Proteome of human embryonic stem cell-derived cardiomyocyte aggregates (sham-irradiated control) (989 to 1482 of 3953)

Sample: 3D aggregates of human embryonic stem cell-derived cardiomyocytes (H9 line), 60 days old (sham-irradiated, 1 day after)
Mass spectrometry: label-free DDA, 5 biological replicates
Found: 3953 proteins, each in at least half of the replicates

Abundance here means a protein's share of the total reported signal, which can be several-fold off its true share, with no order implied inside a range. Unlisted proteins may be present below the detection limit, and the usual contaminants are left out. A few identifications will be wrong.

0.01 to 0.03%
symbol	description
AASS	Alpha-aminoadipic semialdehyde synthase, mitochondrial
ABAT	4-aminobutyrate aminotransferase, mitochondrial
ABCE1	ATP-binding cassette sub-family E member 1
ABLIM1	Actin-binding LIM protein 1
ACOT13	Acyl-coenzyme A thioesterase 13
ADK	Adenosine kinase
ADPRS	ADP-ribosylhydrolase ARH3
ADSL	Adenylosuccinate lyase
AIMP1	Aminoacyl tRNA synthase complex-interacting multifunctional protein 1
AIMP2	Aminoacyl tRNA synthase complex-interacting multifunctional protein 2
ALCAM	CD166 antigen
ALDH18A1	Delta-1-pyrroline-5-carboxylate synthase
ALDH1A1	Aldehyde dehydrogenase 1A1
ALDH1B1	Aldehyde dehydrogenase X, mitochondrial
ANK2	Ankyrin-2
ANP32B	Acidic leucine-rich nuclear phosphoprotein 32 family member B
ANP32E	Acidic leucine-rich nuclear phosphoprotein 32 family member E
AP1G1	AP-1 complex subunit gamma-1
APRT	Adenine phosphoribosyltransferase
ARMT1	Damage-control phosphatase ARMT1
ARPC1B	Actin-related protein 2/3 complex subunit 1B
ARPC5	Actin-related protein 2/3 complex subunit 5
ATP5ME	ATP synthase F(0) complex subunit e, mitochondrial
ATP6V1A	V-type proton ATPase catalytic subunit A
AUH	Methylglutaconyl-CoA hydratase, mitochondrial
BCLAF1	Bcl-2-associated transcription factor 1
BDH2	Dehydrogenase/reductase SDR family member 6
BTF3L4	Transcription factor BTF3 homolog 4
BZW2	eIF5-mimic protein 1
CA2	Carbonic anhydrase 2
CACYBP	Calcyclin-binding protein
CAND2	Cullin-associated NEDD8-dissociated protein 2
CAPG	Macrophage-capping protein
CARS1	Cysteine--tRNA ligase, cytoplasmic
CAVIN2	Caveolae-associated protein 2
CBX3	Chromobox protein homolog 3
CCDC6	Coiled-coil domain-containing protein 6
CCDC80	Coiled-coil domain-containing protein 80
CD276	CD276 antigen
CD47	Leukocyte surface antigen CD47
CD59	CD59 glycoprotein
CIAPIN1	Anamorsin
CISD2	CDGSH iron-sulfur domain-containing protein 2
CKAP5	Cytoskeleton-associated protein 5
CLIC5	Chloride intracellular channel protein 5
CNN2	Calponin-2
COPE	Coatomer subunit epsilon
COPS3	COP9 signalosome complex subunit 3
COPS7A	COP9 signalosome complex subunit 7a
CORO1B	Coronin-1B
CPSF6	Cleavage and polyadenylation specificity factor subunit 6
CPVL	Probable serine carboxypeptidase CPVL
CRABP1	Cellular retinoic acid-binding protein 1
CRAT	Carnitine O-acetyltransferase
CRYGC	Gamma-crystallin C
CSDE1	Cold shock domain-containing protein E1
CSNK2A1	Casein kinase II subunit alpha
CSRP2	Cysteine and glycine-rich protein 2
CTBP1	C-terminal-binding protein 1
CTSB	Cathepsin B
CTSC	Dipeptidyl peptidase 1
CTTN	Src substrate cortactin
CUL3	Cullin-3
CUL5	Cullin-5
CUTA	Protein CutA
CYB5A	Cytochrome b5
CYB5B	Cytochrome b5 type B
DCXR	L-xylulose reductase
DDX23	Probable ATP-dependent RNA helicase DDX23
DDX42	ATP-dependent RNA helicase DDX42
DDX6	Probable ATP-dependent RNA helicase DDX6
DGLUCY	D-glutamate cyclase, mitochondrial
DNAJC3	DnaJ homolog subfamily C member 3
DNAJC8	DnaJ homolog subfamily C member 8
DNM2	Dynamin-2
DNPEP	Aspartyl aminopeptidase
DYNC1LI1	Cytoplasmic dynein 1 light intermediate chain 1
DYNC1LI2	Cytoplasmic dynein 1 light intermediate chain 2
ECI2	Enoyl-CoA delta isomerase 2
ECPAS	Proteasome adapter and scaffold protein ECM29
EEA1	Early endosome antigen 1
EHD2	EH domain-containing protein 2
EIF3D	Eukaryotic translation initiation factor 3 subunit D
EIF3G	Eukaryotic translation initiation factor 3 subunit G
EIF3I	Eukaryotic translation initiation factor 3 subunit I
EIF3J	Eukaryotic translation initiation factor 3 subunit J
EIF3K	Eukaryotic translation initiation factor 3 subunit K
EIF4E	Eukaryotic translation initiation factor 4E
EIF5B	Eukaryotic translation initiation factor 5B
EMD	Emerin
EMILIN1	EMILIN-1
ENOPH1	Enolase-phosphatase E1
EPHB2	Ephrin type-B receptor 2
EPM2AIP1	EPM2A-interacting protein 1
EPS15L1	Epidermal growth factor receptor substrate 15-like 1
ERG28	Ergosterol biosynthetic protein 28 homolog
ERGIC1	Endoplasmic reticulum-Golgi intermediate compartment protein 1
ERH	Enhancer of rudimentary homolog
EWSR1	RNA-binding protein EWS
FAM98B	Protein FAM98B
FBL	rRNA 2'-O-methyltransferase fibrillarin
FHL2	Four and a half LIM domains protein 2
FMOD	Fibromodulin
FRYL	Protein furry homolog-like
FXR1	RNA-binding protein FXR1
G3BP2	Ras GTPase-activating protein-binding protein 2
GALE	UDP-glucose 4-epimerase
GAR1	H/ACA ribonucleoprotein complex subunit 1
GBF1	Golgi-specific brefeldin A-resistance guanine nucleotide exchange factor 1
GGH	Gamma-glutamyl hydrolase
GMPS	GMP synthase [glutamine-hydrolyzing]
GNB2	Guanine nucleotide-binding protein G(I)/G(S)/G(T) subunit beta-2
GPX7	Glutathione peroxidase 7
GPX8	Probable glutathione peroxidase 8
GSTM1	Glutathione S-transferase Mu 1
GYS1	Glycogen [starch] synthase, muscle
HARS1	Histidine--tRNA ligase, cytoplasmic
HDAC6	Protein deacetylase HDAC6
HDHD5	Haloacid dehalogenase-like hydrolase domain-containing 5
HGS	Hepatocyte growth factor-regulated tyrosine kinase substrate
HINT1	Adenosine 5'-monophosphoramidase HINT1
HMCN1	Hemicentin-1
HMGB3	High mobility group protein B3
HNRNPAB	Heterogeneous nuclear ribonucleoprotein A/B
HNRNPDL	Heterogeneous nuclear ribonucleoprotein D-like
HNRNPF	Heterogeneous nuclear ribonucleoprotein F
HNRNPH2	Heterogeneous nuclear ribonucleoprotein H2
HNRNPH3	Heterogeneous nuclear ribonucleoprotein H3
HPRT1	Hypoxanthine-guanine phosphoribosyltransferase
HSD17B12	Very-long-chain 3-oxoacyl-CoA reductase
HSD17B4	Peroxisomal multifunctional enzyme type 2
HSDL1	Inactive hydroxysteroid dehydrogenase-like protein 1
HSPB7	Heat shock protein beta-7
HSPH1	Heat shock protein 105 kDa
HTATSF1	17S U2 SnRNP complex component HTATSF1
IDH3G	Isocitrate dehydrogenase [NAD] subunit gamma, mitochondrial
IFITM3	Interferon-induced transmembrane protein 3
IGF2BP2	Insulin-like growth factor 2 mRNA-binding protein 2
ILVBL	2-hydroxyacyl-CoA lyase 2
IPO9	Importin-9
ISOC2	Isochorismatase domain-containing protein 2
IST1	IST1 homolog
ITGAV	Integrin alpha-V
KANK2	KN motif and ankyrin repeat domain-containing protein 2
KLC1	Kinesin light chain 1
KLHL41	Kelch-like protein 41
KPNA3	Importin subunit alpha-4
KPNA4	Importin subunit alpha-3
LAMB2	Laminin subunit beta-2
LAMP1	Lysosome-associated membrane glycoprotein 1
LASP1	LIM and SH3 domain protein 1
LGALS1	Galectin-1
LMCD1	LIM and cysteine-rich domains protein 1
LRSAM1	E3 ubiquitin-protein ligase LRSAM1
LSS	Lanosterol synthase
LUC7L2	Putative RNA-binding protein Luc7-like 2
LYPLA2	Acyl-protein thioesterase 2
LZIC	Protein LZIC
MACF1	Microtubule-actin cross-linking factor 1, isoforms 1/2/3/4/5
MACROD1	ADP-ribose glycohydrolase MACROD1
MACROH2A1	Core histone macro-H2A.1
MAGOHB	Protein mago nashi homolog 2
MAPK14	Mitogen-activated protein kinase 14
MAPK3	Mitogen-activated protein kinase 3
MARCKSL1	MARCKS-related protein
MAT2B	Methionine adenosyltransferase 2 subunit beta
MCCC1	Methylcrotonoyl-CoA carboxylase subunit alpha, mitochondrial
MCCC2	Methylcrotonoyl-CoA carboxylase beta chain, mitochondrial
MCM2	DNA replication licensing factor MCM2
MCM3	DNA replication licensing factor MCM3
MCM6	DNA replication licensing factor MCM6
MCM7	DNA replication licensing factor MCM7
MCTS1	Malignant T-cell-amplified sequence 1
ME1	NADP-dependent malic enzyme
ME2	NAD-dependent malic enzyme, mitochondrial
MLEC	Malectin
MOGS	Mannosyl-oligosaccharide glucosidase
MT-CO1	Cytochrome c oxidase subunit 1
MTAP	S-methyl-5'-thioadenosine phosphorylase
MTCH2	Mitochondrial carrier homolog 2
MVP	Major vault protein
MYL12B	Myosin regulatory light chain 12B
MYL9	Myosin regulatory light polypeptide 9
MYOF	Myoferlin
MYOM2	Myomesin-2
NAPA	Alpha-soluble NSF attachment protein
NAPRT	Nicotinate phosphoribosyltransferase
NAXD	ATP-dependent (S)-NAD(P)H-hydrate dehydratase
NDRG2	Protein NDRG2
NDUFA10	NADH dehydrogenase [ubiquinone] 1 alpha subcomplex subunit 10, mitochondrial
NDUFA13	NADH dehydrogenase [ubiquinone] 1 alpha subcomplex subunit 13
NHERF1	Na(+)/H(+) exchange regulatory cofactor NHE-RF1
NIBAN2	Protein Niban 2
NIPSNAP3B	Protein NipSnap homolog 3B
NIT2	Omega-amidase NIT2
NLRX1	NLR family member X1
NOMO1	BOS complex subunit NOMO1
NOP56	Nucleolar protein 56
NOP58	Nucleolar protein 58
NRBP1	Nuclear receptor-binding protein
NUCB1	Nucleobindin-1
NUDT5	ADP-sugar pyrophosphatase
NUP93	Nuclear pore complex protein Nup93
NUTF2	Nuclear transport factor 2
OCIAD1	OCIA domain-containing protein 1
P4HA2	Prolyl 4-hydroxylase subunit alpha-2
PABPN1	Polyadenylate-binding protein 2
PACSIN2	Protein kinase C and casein kinase substrate in neurons protein 2
PADI2	Protein-arginine deiminase type-2
PALLD	Palladin
PALM2AKAP2	PALM2-AKAP2 fusion protein
PARVA	Alpha-parvin
PCBD1	Pterin-4-alpha-carbinolamine dehydratase
PCCA	Propionyl-CoA carboxylase alpha chain, mitochondrial
PCMT1	Protein-L-isoaspartate(D-aspartate) O-methyltransferase
PDAP1	28 kDa heat- and acid-stable phosphoprotein
PDHX	Pyruvate dehydrogenase protein X component, mitochondrial
PDS5B	Sister chromatid cohesion protein PDS5 homolog B
PFN2	Profilin-2
PITRM1	Presequence protease, mitochondrial
PLAA	Phospholipase A-2-activating protein
PLEKHA5	Pleckstrin homology domain-containing family A member 5
PLPBP	Pyridoxal phosphate homeostasis protein
PMVK	Phosphomevalonate kinase
PNP	Purine nucleoside phosphorylase
POPDC1	Popeye domain-containing protein 1
PPIL4	Peptidyl-prolyl cis-trans isomerase-like 4
PPM1G	Protein phosphatase 1G
PPP1R12B	Protein phosphatase 1 regulatory subunit 12B
PPP2R2A	Serine/threonine-protein phosphatase 2A 55 kDa regulatory subunit B alpha isoform
PRKAA1	5'-AMP-activated protein kinase catalytic subunit alpha-1
PRKG1	cGMP-dependent protein kinase 1
PSIP1	PC4 and SFRS1-interacting protein
PSMD12	26S proteasome non-ATPase regulatory subunit 12
PSMD14	26S proteasome non-ATPase regulatory subunit 14
PSMD8	26S proteasome non-ATPase regulatory subunit 8
PSPC1	Paraspeckle component 1
PTGR1	Prostaglandin reductase 1
PTPN11	Tyrosine-protein phosphatase non-receptor type 11
PUDP	Pseudouridine-5'-phosphatase
PURB	Transcriptional regulator protein Pur-beta
RAB14	Ras-related protein Rab-14
RAB1A	Ras-related protein Rab-1A
RAB3GAP2	Rab3 GTPase-activating protein non-catalytic subunit
RAC1	Ras-related C3 botulinum toxin substrate 1
RAD50	DNA repair protein RAD50
RANBP1	Ran-specific GTPase-activating protein
RANGAP1	Ran GTPase-activating protein 1
RAP1GDS1	Rap1 GTPase-GDP dissociation stimulator 1
RBBP7	Histone-binding protein RBBP7
RBM14	RNA-binding protein 14
RBM25	RNA-binding protein 25
RBM39	RNA-binding protein 39
RBM8A	RNA-binding protein 8A
RCC2	Protein RCC2
RCN2	Reticulocalbin-2
RDH11	Retinol dehydrogenase 11
REEP5	Receptor expression-enhancing protein 5
RHOA	Transforming protein RhoA
RPAP1	RNA polymerase II-associated protein 1
RPL35	Large ribosomal subunit protein uL29
RPL36	Large ribosomal subunit protein eL36
RPS15	Small ribosomal subunit protein uS19
RPS27A	Ubiquitin-ribosomal protein eS31 fusion protein
RSU1	Ras suppressor protein 1
RTN3	Reticulon-3
RYR2	Ryanodine receptor 2
S100A11	Protein S100-A11
SAE1	SUMO-activating enzyme subunit 1
SAFB	Scaffold attachment factor B1
SAMM50	Sorting and assembly machinery component 50 homolog
SCFD1	Sec1 family domain-containing protein 1
SDHB	Succinate dehydrogenase [ubiquinone] iron-sulfur subunit, mitochondrial
SEC13	Protein SEC13 homolog
SERPINB1	Leukocyte elastase inhibitor
SF1	Splicing factor 1
SF3A1	Splicing factor 3A subunit 1
SF3A3	Splicing factor 3A subunit 3
SGTA	Small glutamine-rich tetratricopeptide repeat-containing protein alpha
SH3GLB1	Endophilin-B1
SLC16A1	Monocarboxylate transporter 1
SLC25A1	Tricarboxylate transport protein, mitochondrial
SLC25A13	Electrogenic aspartate/glutamate antiporter SLC25A13, mitochondrial
SLC25A6	ADP/ATP translocase 3
SMCHD1	Structural maintenance of chromosomes flexible hinge domain-containing protein 1
SNRPA	U1 small nuclear ribonucleoprotein A
SNRPE	Small nuclear ribonucleoprotein E
SNX27	Sorting nexin-27
SOD2	Superoxide dismutase [Mn], mitochondrial
SPCS2	Signal peptidase complex subunit 2
SRP54	Signal recognition particle subunit SRP54
SRP68	Signal recognition particle subunit SRP68
SRPX	Sushi repeat-containing protein SRPX
SRSF5	Serine/arginine-rich splicing factor 5
SRSF7	Serine/arginine-rich splicing factor 7
SSBP1	Single-stranded DNA-binding protein, mitochondrial
SSR1	Translocon-associated protein subunit alpha
SSR4	Translocon-associated protein subunit delta
SSRP1	FACT complex subunit SSRP1
STOML2	Stomatin-like protein 2, mitochondrial
STRN3	Striatin-3
STT3A	Dolichyl-diphosphooligosaccharide--protein glycosyltransferase subunit STT3A
SUB1	Activated RNA polymerase II transcriptional coactivator p15
SUGT1	Protein SGT1 homolog
SURF4	Surfeit locus protein 4
SYNPO2L	Synaptopodin 2-like protein
TCEA1	Transcription elongation factor A protein 1
TFAM	Transcription factor A, mitochondrial
TIMM44	Mitochondrial import inner membrane translocase subunit TIM44
TIPRL	TIP41-like protein
TJP1	Tight junction protein 1
TM9SF4	Transmembrane 9 superfamily member 4
TMED2	Transmembrane emp24 domain-containing protein 2
TMED7	Transmembrane emp24 domain-containing protein 7
TMED9	Transmembrane emp24 domain-containing protein 9
TMEM109	Voltage-gated monoatomic cation channel TMEM109
TMEM43	Transmembrane protein 43
TNXB	Tenascin-X
TOP1	DNA topoisomerase 1
TP53BP1	TP53-binding protein 1
TPD52L2	Tumor protein D54
TPP1	Tripeptidyl-peptidase 1
TST	Thiosulfate sulfurtransferase
TTLL12	Tubulin--tyrosine ligase-like protein 12
TUBA1A	Tubulin alpha-1A chain
TXN	Thioredoxin
TXNL1	Thioredoxin-like protein 1
U2SURP	U2 snRNP-associated SURP motif-containing protein
UBE2D3	Ubiquitin-conjugating enzyme E2 D3
UBE2M	NEDD8-conjugating enzyme Ubc12
UFL1	E3 UFM1-protein ligase 1
UPF1	Regulator of nonsense transcripts 1
USP47	Ubiquitin carboxyl-terminal hydrolase 47
USP9X	Ubiquitin carboxyl-terminal hydrolase 9X
UTRN	Utrophin
VAC14	Protein VAC14 homolog
VAPA	Vesicle-associated membrane protein-associated protein A
VAPB	Vesicle-associated membrane protein-associated protein B/C
VBP1	Prefoldin subunit 3
VPS18	Vacuolar protein sorting-associated protein 18 homolog
VPS26A	Vacuolar protein sorting-associated protein 26A
VSNL1	Visinin-like protein 1
WDR82	WD repeat-containing protein 82
WTAP	Pre-mRNA-splicing regulator WTAP

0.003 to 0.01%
symbol	description
AASDHPPT	L-aminoadipate-semialdehyde dehydrogenase-phosphopantetheinyl transferase
ACP1	Low molecular weight phosphotyrosine protein phosphatase
ACSL3	Fatty acid CoA ligase Acsl3
ALDH16A1	Aldehyde dehydrogenase family 16 member A1
ALDH1L2	Mitochondrial 10-formyltetrahydrofolate dehydrogenase
ALDH5A1	Succinate-semialdehyde dehydrogenase, mitochondrial
ANXA7	Annexin A7
APOE	Apolipoprotein E
ARF5	ADP-ribosylation factor 5
ARL1	ADP-ribosylation factor-like protein 1
ATAD3A	ATPase family AAA domain-containing protein 3A
ATP6V1B2	V-type proton ATPase subunit B, brain isoform
BCAT2	Branched-chain-amino-acid aminotransferase, mitochondrial
BHMT	Betaine--homocysteine S-methyltransferase 1
BZW1	eIF5-mimic protein 2
C11orf54	Ester hydrolase C11orf54
CADM1	Cell adhesion molecule 1
CAPRIN1	Caprin-1
CARM1	Histone-arginine methyltransferase CARM1
CBR4	3-oxoacyl-[acyl-carrier-protein] reductase
CDC42BPB	Serine/threonine-protein kinase MRCK beta
CHCHD3	MICOS complex subunit MIC19
CMPK1	UMP-CMP kinase
COLGALT1	Procollagen galactosyltransferase 1
COPS6	COP9 signalosome complex subunit 6
CORO1C	Coronin-1C
COTL1	Coactosin-like protein
CRELD1	Protein disulfide isomerase CRELD1
CRYBB2	Beta-crystallin B2
CTPS1	CTP synthase 1
CUL2	Cullin-2
CYFIP1	Cytoplasmic FMR1-interacting protein 1
DAD1	Dolichyl-diphosphooligosaccharide--protein glycosyltransferase subunit DAD1
DAG1	Dystroglycan 1
DARS2	Aspartate--tRNA ligase, mitochondrial
DDX46	Probable ATP-dependent RNA helicase DDX46
DENR	Density-regulated protein
DIABLO	Diablo IAP-binding mitochondrial protein
EDC4	Enhancer of mRNA-decapping protein 4
EFL1	Elongation factor-like GTPase 1
EIF2B1	Translation initiation factor eIF2B subunit alpha
ELOB	Elongin-B
EML2	Echinoderm microtubule-associated protein-like 2
EPHX1	Epoxide hydrolase 1
FBLN5	Fibulin-5
FBN1	Fibrillin-1
FBN2	Fibrillin-2
FIS1	Mitochondrial fission 1 protein
FUNDC2	FUN14 domain-containing protein 2
GBP1	Guanylate-binding protein 1
GNG12	Guanine nucleotide-binding protein G(I)/G(S)/G(O) subunit gamma-12
GNPDA1	Glucosamine-6-phosphate deaminase 1
GOLGB1	Golgin subfamily B member 1
GPS1	COP9 signalosome complex subunit 1
GSPT1	Eukaryotic peptide chain release factor GTP-binding subunit ERF3A
GTPBP1	GTP-binding protein 1
HACD3	Very-long-chain (3R)-3-hydroxyacyl-CoA dehydratase 3
HCFC1	Host cell factor 1
HDHD2	Haloacid dehalogenase-like hydrolase domain-containing protein 2
HEXA	Beta-hexosaminidase subunit alpha
HM13	Signal peptide peptidase
HRC	Sarcoplasmic reticulum histidine-rich calcium-binding protein
HSPB3	Heat shock protein beta-3
L1RE1	LINE-1 retrotransposable element ORF1 protein
LAMP2	Lysosome-associated membrane glycoprotein 2
LIMS1	LIM and senescent cell antigen-like-containing domain protein 1
LLGL1	Lethal(2) giant larvae protein homolog 1
LYPLA1	Acyl-protein thioesterase 1
MAP1S	Microtubule-associated protein 1S
MAP2K4	Dual specificity mitogen-activated protein kinase kinase 4
MATN2	Matrilin-2
MCM4	DNA replication licensing factor MCM4
MESD	LRP chaperone MESD
METAP1	Methionine aminopeptidase 1
MSH2	DNA mismatch repair protein Msh2
MTCH1	Mitochondrial carrier homolog 1
MXRA7	Matrix-remodeling-associated protein 7
MYO1B	Unconventional myosin-Ib
NAA15	N-alpha-acetyltransferase 15, NatA auxiliary subunit
NFIB	Nuclear factor 1 B-type
NIF3L1	NIF3-like protein 1
NIT1	Deaminated glutathione amidase
NPLOC4	Nuclear protein localization protein 4 homolog
NUCB2	Nucleobindin-2
NUCKS1	Nuclear ubiquitous casein and cyclin-dependent kinase substrate 1
NUP205	Nuclear pore complex protein Nup205
P3H4	Endoplasmic reticulum protein SC65
PAPSS1	Bifunctional 3'-phosphoadenosine 5'-phosphosulfate synthase 1
PCK2	Phosphoenolpyruvate carboxykinase [GTP], mitochondrial
PDLIM3	PDZ and LIM domain protein 3
PEA15	Astrocytic phosphoprotein PEA-15
PLD3	5'-3' exonuclease PLD3
PPIF	Peptidyl-prolyl cis-trans isomerase F, mitochondrial
PPP2R5D	Serine/threonine-protein phosphatase 2A 56 kDa regulatory subunit delta isoform
PPP3R1	Calcineurin subunit B type 1
PPP6R3	Serine/threonine-protein phosphatase 6 regulatory subunit 3
PROS1	Vitamin K-dependent protein S
PRPF3	U4/U6 small nuclear ribonucleoprotein Prp3
PRPSAP2	Phosphoribosyl pyrophosphate synthase-associated protein 2
RAB11B	Ras-related protein Rab-11B
RAB1B	Ras-related protein Rab-1B
RAB27A	Ras-related protein Rab-27A
RAB35	Ras-related protein Rab-35
RAB5B	Ras-related protein Rab-5B
RAB5C	Ras-related protein Rab-5C
RBBP4	Histone-binding protein RBBP4
RECQL	ATP-dependent DNA helicase Q1
RFC4	Replication factor C subunit 4
ROCK2	Rho-associated protein kinase 2
RPL26	Large ribosomal subunit protein uL24
RPLP1	Large ribosomal subunit protein P1
S100A13	Protein S100-A13
SACM1L	Phosphatidylinositol-3-phosphatase SAC1
SEC11A	Signal peptidase complex catalytic subunit SEC11A
SEC23IP	SEC23-interacting protein
SEPTIN5	Septin-5
SEPTIN8	Septin-8
SGCD	Delta-sarcoglycan
SKIC3	Superkiller complex protein 3
SLC25A10	Mitochondrial dicarboxylate carrier
SMARCC2	SWI/SNF complex subunit SMARCC2
SNU13	NHP2-like protein 1
SNX1	Sorting nexin-1
SPARC	SPARC
SPCS3	Signal peptidase complex subunit 3
STX7	Syntaxin-7
TBCB	Tubulin-folding cofactor B
TBCD	Tubulin-specific chaperone D
TECR	Very-long-chain enoyl-CoA reductase
TFG	Protein TFG
TGFB1I1	Transforming growth factor beta-1-induced transcript 1 protein
THRAP3	Thyroid hormone receptor-associated protein 3
THUMPD1	THUMP domain-containing protein 1
TM9SF3	Transmembrane 9 superfamily member 3
TMED4	Transmembrane emp24 domain-containing protein 4
TMT1A	Thiol S-methyltransferase TMT1A
TMX3	Protein disulfide-isomerase TMX3
TOM1	Target of Myb1 membrane trafficking protein
TP53I3	Quinone oxidoreductase PIG3
TRA2B	Transformer-2 protein homolog beta
TSG101	Tumor susceptibility gene 101 protein
TSNAX	Translin-associated protein X
UQCRB	Cytochrome b-c1 complex subunit 7
UROD	Uroporphyrinogen decarboxylase
USP10	Ubiquitin carboxyl-terminal hydrolase 10
VCAM1	Vascular cell adhesion protein 1
VPS29	Vacuolar protein sorting-associated protein 29
VTA1	Vacuolar protein sorting-associated protein VTA1 homolog
YKT6	Synaptobrevin homolog YKT6
ZFR	Zinc finger RNA-binding protein